NADH dehydrogenase [ubiquinone] 1 subunit C1, mitochondrial (NDUFC1) in Homo sapiens

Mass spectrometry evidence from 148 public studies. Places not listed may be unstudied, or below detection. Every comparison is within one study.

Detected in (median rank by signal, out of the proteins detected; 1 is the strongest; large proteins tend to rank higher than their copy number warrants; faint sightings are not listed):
skeletal muscle fibers; rank 210 of 1800 (3 studies, 160 to 1100)
interventricular septum; rank 460 of 5400 (1 study)
left ventricle myocardium; rank 340 of 2800 (1 study)
type 1 skeletal muscle fibers; rank 640 of 1900 (1 study)
skeletal muscle; rank 1000 of 2400 (6 studies, 670 to 1800)
right atrial appendage; rank 1400 of 3900 (1 study)
iPSC-derived dopaminergic neurons; rank 2100 of 8800 (1 study)
jejunal enterocytes; rank 1800 of 6200 (1 study)
craniopharyngioma; rank 1800 of 5300 (1 study)
hepatocytes; rank 1800 of 5100 (3 studies, 1700 to 2600)
left atrium; rank 1900 of 5300 (1 study)
left ventricle; rank 2100 of 5000 (5 studies, 1400 to 2400)
telencephalic organoids; rank 2300 of 5900 (1 study)
right atrium; rank 2200 of 5200 (2 studies, 1900 to 2500)
heart left ventricle; rank 2500 of 6800 (2 studies, 1400 to 3600)
cardiac organoids; rank 2500 of 6600 (1 study)
SNU-C5 cells (Homo sapiens with Escherichia coli); rank 3000 of 9100 (1 study)
soleus muscle; rank 2400 of 5800 (1 study)
SNU-C5 cells; rank 2900 of 8000 (1 study)
fibroblasts (Homo sapiens with Human betaherpesvirus 5); rank 2800 of 6900 (1 study)
MCF10A cells; rank 3000 of 7800 (2 studies, 1900 to 4100)
occipital artery; rank 2200 of 4200 (1 study)
temporal artery; rank 2300 of 4200 (1 study)
NB1 cells; rank 3400 of 8300 (2 studies, 2400 to 4400)
glioblastoma cells; rank 3200 of 7200 (1 study)
pancreatic tumor; rank 3300 of 7600 (1 study)
liver endothelial cells; rank 3500 of 8400 (1 study)
N/TERT-1 keratinocytes; rank 3200 of 6900 (1 study)
gastric cancer cell lines; rank 3400 of 7500 (1 study)
jejunal mucosa; rank 3100 of 6400 (1 study)
kidney endothelial cells; rank 3600 of 8500 (1 study)
jejunal enteroids; rank 3200 of 6700 (1 study)
AML cells; rank 3000 of 5700 (1 study)
AGS cells; rank 2800 of 5200 (2 studies, 2800 to 2900)
blood outgrowth endothelial cells; rank 3600 of 8300 (1 study)
fibroblasts; rank 3300 of 6800 (1 study)
HCT116 cells; rank 3500 of 7800 (7 studies, 1700 to 5600)
mobilized peripheral blood CD34+ cells; rank 3700 of 8300 (1 study)
cerebral cortex; rank 3000 of 5500 (2 studies, 2900 to 3000)
kidney; rank 3200 of 6400 (1 study)
MCF7 and T47D cells; rank 3500 of 7400 (1 study)
HEK293 cells; rank 3700 of 8200 (7 studies, 2000 to 5600)
pancreatic duct-like organoids; rank 2600 of 4200 (1 study)
cortical organoids; rank 3300 of 6100 (1 study)
proximal tubular epithelial cells; rank 3300 of 6400 (1 study)
A549 cells (Homo sapiens with Influenza A virus); rank 4000 of 8800 (2 studies, 3600 to 4300)
cultured adipocytes; rank 3300 of 6000 (1 study)
head and neck squamous cell carcinoma tumor; rank 4100 of 9200 (1 study)
white matter; rank 3600 of 6900 (1 study)
cardiac endothelial cells; rank 3900 of 8400 (1 study)
A549-ACE2 cells (Homo sapiens with Severe acute respiratory syndrome-related coronavirus); rank 3300 of 5700 (1 study)
lung endothelial cells; rank 4100 of 8500 (1 study)
MEL202 R625G-DEG cells; rank 3900 of 7900 (1 study)
Huh7 cells; rank 4100 of 8500 (2 studies, 3200 to 5000)
memory T cells; rank 3300 of 5500 (1 study)
induced pluripotent stem cells; rank 4200 of 8700 (2 studies, 2500 to 6000)
MV4-11 cells; rank 3500 of 6000 (1 study)
KCNR cells; rank 4300 of 8700 (1 study)
iPSC-derived neurons; rank 3700 of 6600 (1 study)
stem cell-derived islets; rank 3200 of 4700 (1 study)
skin; rank 3400 of 5400 (1 study)
A549 cells; rank 4200 of 8200 (5 studies, 2900 to 5400)
leukemic stem/progenitor cells; rank 4100 of 7800 (1 study)
brain endothelial cells; rank 4400 of 8500 (1 study)
aortic endothelial cells; rank 4400 of 8600 (1 study)
THP-1 cells; rank 3700 of 6000 (1 study)
liver sinusoidal endothelial cells; rank 4000 of 6800 (1 study)
SH-SY5Y cells; rank 4500 of 8700 (3 studies, 3800 to 6500)
A549-ACE2 cells (Homo sapiens with Severe acute respiratory syndrome coronavirus 2); rank 3600 of 5700 (1 study)
1BR3-hTERT cells; rank 4100 of 7400 (1 study)
HUVEC; rank 4200 of 7500 (2 studies, 3800 to 4700)
EBC-1 cells; rank 4100 of 7100 (1 study)
OCI-Ly1 cells; rank 4400 of 7900 (1 study)
HL-60 cells; rank 3700 of 5700 (1 study)
OVCAR-3 cells; rank 4300 of 7300 (1 study)
OV231 cells; rank 4200 of 7200 (1 study)
CD4+ T cells; rank 4400 of 7700 (1 study)
MOLM-13 cells; rank 4400 of 7600 (2 studies, 4000 to 4800)
bronchial epithelial cells (Homo sapiens with Severe acute respiratory syndrome coronavirus 2); rank 3700 of 5400 (1 study)
Calu-3 cells (Homo sapiens with Severe acute respiratory syndrome coronavirus 2); rank 4300 of 7400 (1 study)
bronchial epithelial cells; rank 3700 of 5500 (1 study)
U1 cells (Homo sapiens with Human immunodeficiency virus 1); rank 4100 of 6400 (1 study)
naive T cells; rank 3700 of 5400 (1 study)
hepatic stellate cells; rank 4100 of 6400 (1 study)
K562 cells; rank 4600 of 8100 (1 study)
ovarian clear cell carcinoma cells; rank 4000 of 6100 (1 study)
AsPC-1 cells; rank 4200 of 6700 (1 study)
A-498 cells; rank 4500 of 7400 (1 study)
WM239A cells; rank 4400 of 7200 (1 study)
EOL-1 cells; rank 4000 of 5900 (1 study)
PANC-1 cells; rank 4900 of 8600 (1 study)
cultured cancer cells; rank 4800 of 8300 (1 study)
iPSC-derived retinal pigment epithelium; rank 4600 of 7600 (1 study)
Ramos cells; rank 4300 of 6600 (1 study)
iPSC-derived neuronal cells; rank 4700 of 7600 (1 study)
iPSC-derived cardiac cells; rank 4500 of 6800 (1 study)
colorectal cancer organoids; rank 4300 of 6200 (1 study)
Mast97 cells; rank 5100 of 8700 (1 study)
iPSC-derived cardiomyocytes; rank 4400 of 6500 (3 studies, 1100 to 4700)
U937 cells; rank 4500 of 6800 (2 studies, 4300 to 4700)
HepG2 cells; rank 5000 of 8500 (3 studies, 4600 to 6300)
endothelial colony forming cells; rank 5000 of 8300 (1 study)
BT-549 cells; rank 4600 of 7000 (1 study)
MAST109 cells; rank 5200 of 8700 (1 study)
HEK293T cells; rank 5400 of 9100 (2 studies, 5200 to 5600)
retinal pigment epithelium; rank 4800 of 7100 (1 study)
A375 cells; rank 5100 of 8100 (3 studies, 4300 to 5500)
colorectal tumor; rank 5800 of 10000 (1 study)
MCF7 cells; rank 5300 of 7800 (5 studies, 2200 to 5600)
NALM-6 cells; rank 5500 of 8100 (1 study)
iPSC-derived neural cells; rank 5700 of 8300 (1 study)

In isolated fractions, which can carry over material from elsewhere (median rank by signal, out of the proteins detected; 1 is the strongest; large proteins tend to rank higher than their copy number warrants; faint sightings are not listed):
HEK293T cells, mitochondria; rank 600 of 2800 (1 study)
HAP1 cells, mitochondria; rank 760 of 2700 (1 study)
HEK293 cells, mitochondria; rank 1200 of 4900 (2 studies, 860 to 1600)

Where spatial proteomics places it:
mitochondrion; NCI-H1568 cells, NCI-H1975 cells, NCI-H2009 cells, NCI-H727 cells, Flp-In 293 cells, MRC-5 cells, fibroblasts, HFFF2 cells, HEK293 cells

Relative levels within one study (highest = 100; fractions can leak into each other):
hepatocytes 100, Kupffer cells 52, liver sinusoidal endothelial cells 17, hepatic stellate cells 6
fractions of MDA-MB-231 cells: blebbisomes 100, motile vesicles 80, large extracellular vesicles 23

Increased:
10-week cortical organoids differentiated from human induced pluripotent stem cells vs human induced pluripotent stem cells (UCLiOO017-A-1 line) | cortical organoids (IDMA medium) vs undifferentiated iPSCs | quantified only in IDMA organoid (n=3)
10-week cortical organoids differentiated from human induced pluripotent stem cells vs human induced pluripotent stem cells (UCLiOO017-A-1 line) | cortical organoids (BrainPhys medium) vs undifferentiated iPSCs | quantified only in BrainPhys organoid (n=3)
normal human dermal fibroblasts cultured in vitro | conversion into adipocyte-like cells vs non-converted fibroblasts | 1.8-fold (n=6)
human HEK293 cells | alternative oxidase expression vs none, in COX4I1/COX4I2 knockout cells | 2.7-fold (n=3, technical repeats)
human HEK293 cells | AOX expression in COX6B1 knockout vs COX6B1 knockout | 2-fold (n=3)
human HEK293T cells | chronic heat stress 39 °C for 4 days vs 37 °C, wild type | 1.8-fold (n=3)
human HEK293T cells | chronic heat stress 39 °C for 4 days vs 37 °C, Hsp90α knockout | 2.1-fold (n=3)
human HMC3 microglial cells | narciclasine (24 h) vs DMSO | 3.6-fold (n=3)
human HMC3 microglial cells | Torin2 (24 h) vs DMSO | 4.8-fold (n=3)
human iPSC-derived cells carrying doxycycline-inducible NGN2, cultured feeder-free | day 7 of neuronal induction vs undifferentiated iPSCs | 2-fold (n=3)
human iPSC-derived cells carrying doxycycline-inducible NGN2, cultured feeder-free | day 14 of neuronal induction vs undifferentiated iPSCs | 2.2-fold (n=3)
human induced pluripotent stem cells 201B7 vs human dermal fibroblasts HDF1388 in culture | iPSC 201B7 vs parental dermal fibroblasts | quantified only in iPSC (n=3)
human Ff-I01 iPSCs differentiated into hepatocyte-like cells in 2D culture | day 17 of differentiation vs day 0 iPSCs | 2.2-fold (n=2)
immortalized human KM155C25 skeletal muscle satellite cells | differentiation day 1 (24 h) vs proliferating myoblasts (day -1) | 1.3-fold (n=3)
immortalized human KM155C25 skeletal muscle satellite cells | differentiation day 2 (48 h) vs proliferating myoblasts (day -1) | 1.4-fold (n=3)
immortalized human KM155C25 skeletal muscle satellite cells | differentiation day 3 (72 h) vs proliferating myoblasts (day -1) | 1.4-fold (n=3)
immortalized human KM155C25 skeletal muscle satellite cells | differentiation day 4 (96 h) vs proliferating myoblasts (day -1) | 1.5-fold (n=3)
human MCF7 breast cancer cells | tamoxifen-resistant (TAMR) vs parental, both serum-starved and unstimulated | 1.5-fold (n=3)
human PaTu-8988T pancreatic cancer cells | 5 uM brequinar (24 h) vs DMSO | 1.3-fold (n=3)
human SH-SY5Y neuroblastoma cells | retinoic acid in 10% FBS for 6 days vs undifferentiated | 1.7-fold (n=3)
vastus lateralis skeletal muscle of adult men | long-term endurance training vs untrained, in men | 1.4-fold (n=9)
intact dorsal forebrain-enriched telencephalic organoids grown from human H9 embryonic stem cells | day 60 vs day 40 | 1.5-fold (n=3)
PMA-differentiated human THP-1 macrophages vs human THP-1 cells | PMA-differentiated M0 macrophages vs undifferentiated THP-1 monocytes | 2-fold (n=3)

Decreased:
human A549-ACE2 cells | DZNep vs vehicle, SARS-CoV-2 infected | quantified only in SARS-CoV-2 vehicle (n=4)
differentiated polarized monolayers of human ARPE-19 cells | LPS (24 h) vs untreated | 1.4-fold (n=3)
primary B cells isolated from human peripheral blood and cultured | EBV infection (2 days) vs uninfected | 1.4-fold (n=3)
primary B cells isolated from human peripheral blood and cultured | EBV infection (4 days) vs uninfected | 1.9-fold (n=3)
primary B cells isolated from human peripheral blood and cultured | EBV infection (7 days) vs uninfected | 1.8-fold (n=3)
primary B cells isolated from human peripheral blood and cultured | EBV infection (14 days) vs uninfected | 1.7-fold (n=3)
primary B cells isolated from human peripheral blood and cultured | EBV infection (28 days) vs uninfected | 1.9-fold (n=3)
cultured human cancer cells | IMT1 (96 h) vs untreated | 3.8-fold (n=5)
colon tissue from colorectal cancer patients | colorectal cancer tumor vs adjacent normal tissue | 1.7-fold (n=45)
frontal cortex tissue homogenates from human donors | cerebral amyloid angiopathy vs non-demented controls (Braak 0-3) | 1.7-fold (n=5)
human HCT116 colorectal carcinoma cells | Melissa officinalis extract (375 µg/ml, 48 h) vs vehicle control | 1.4-fold (n=3)
left ventricular heart tissue of humans | Barth syndrome vs non-failing donors | 2.4-fold (n=13)
human HEK293 cells | COX6B1 knockout vs wild type | 2.8-fold (n=3)
human HEK293 cells | ATP5F1B knockout vs wild type | 3.2-fold (n=3)
human HEK293 cells | SDHA knockout vs control | 2.2-fold (n=3)
human Ff-I01 iPSCs differentiated into hepatocyte-like cells in 2D culture | day 4 of differentiation vs day 0 iPSCs | 1.5-fold (n=2)
human Ff-I01 iPSCs differentiated into hepatocyte-like cells in 2D culture | day 9 of differentiation vs day 0 iPSCs | 1.6-fold (n=3)
human MCF7 breast cancer cells | long-term estrogen-deprived (LTED) vs parental, both serum-starved and unstimulated | 1.9-fold (n=3)
human induced pluripotent stem cell-derived retinal pigment epithelium monolayers | 48 h after enzymatic dissociation vs undissociated monolayer | 1.4-fold (n=3)
human SH-SY5Y neuroblastoma cells | differentiated vs undifferentiated, wild type | 6.2-fold (n=3)

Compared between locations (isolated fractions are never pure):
Homo sapiens CD4+ T cells | membrane/organelle fraction vs cytosol, resting cells | 2.3-fold higher (n=3)
Homo sapiens | hepatic stellate cells vs hepatocytes | 10-fold lower (n=3)
Homo sapiens | liver sinusoidal endothelial cells vs hepatocytes | 6-fold lower (n=3)
Homo sapiens | ductal organoids vs exocrine tissue | 5-fold lower (n=2)
Homo sapiens | type 2 vs type 1 fibres, before training | 2.8-fold lower (n=4)